# LOC100792444 Maf-like protein in Glycine max

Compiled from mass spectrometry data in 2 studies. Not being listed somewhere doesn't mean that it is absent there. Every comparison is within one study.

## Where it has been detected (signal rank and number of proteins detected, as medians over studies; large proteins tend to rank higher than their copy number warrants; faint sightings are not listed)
  leaf — #1800 of 7200 (1 study)
  root — #3100 of 5500 (1 study)

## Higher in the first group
  roots including hypocotyl of 4-day-old soybean seedlings, flooding-tolerant mutant line | flooding (2 days) vs non-flooded, in mutant line | 1.5x (n=3)